Library-matched metabolites in ethyl acetate extracts of soil Alternaria isolates grown on a cereal medium

Alternaria is a genus of filamentous fungi common in soil and on plants, known for producing many secondary metabolites. Isolates identified as Alternaria by ITS barcoding were taken from a citizen-science soil collection across the United States. They were grown for three weeks on solid Cheerios breakfast cereal moistened with dilute sucrose containing chloramphenicol. The cultures were then extracted with ethyl acetate and analysed by reversed-phase LC-MS/MS, with compounds named by matching fragment spectra to reference libraries.

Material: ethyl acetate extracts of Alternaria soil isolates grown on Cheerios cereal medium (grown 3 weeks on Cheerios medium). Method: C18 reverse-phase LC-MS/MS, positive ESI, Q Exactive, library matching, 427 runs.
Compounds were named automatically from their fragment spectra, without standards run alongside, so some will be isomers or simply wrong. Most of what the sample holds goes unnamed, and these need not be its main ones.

metabolite,runs_identified_in
Glutamine,238/427
N-Acetylphenylalanine,179/427
Phenylalanyl-tryptophan,145/427
N-Acetyltryptophan,123/427
Glutamic acid,112/427
Aspartic acid,93/427
Trp-Trp,37/427
Uracil,31/427

The most frequent matches are simple amino acids, N-acetylated aromatic amino acids and tryptophan-containing dipeptides such as phenylalanyl-tryptophan and Trp-Trp. Because the fungus grew on an oat-based cereal, some of these, especially the free amino acids, may come from the medium rather than from fungal metabolism. Each isolate was cultured in duplicate, so the run counts include repeat cultures and overstate the number of independent isolates.